# rplW (Large ribosomal subunit protein uL23) in Bordetella pertussis

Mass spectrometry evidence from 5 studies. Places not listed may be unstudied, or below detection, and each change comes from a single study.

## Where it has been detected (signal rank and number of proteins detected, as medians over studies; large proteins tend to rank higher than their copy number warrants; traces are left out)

• cultured cells	rank 160 of 1500 (4 studies, 140 to 230)

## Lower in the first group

• iron-depleted vs iron-replete medium, hfq mutant — Bordetella pertussis Tohama I cultured in Steiner-Scholte medium — 1.6-fold (n=4)
• 18 h 45 min vs 12 h of batch culture — Bordetella pertussis Tohama I cells from batch bioreactor cultures in chemically defined Stainer-Scholte-derived medium — 1.6-fold (n=3)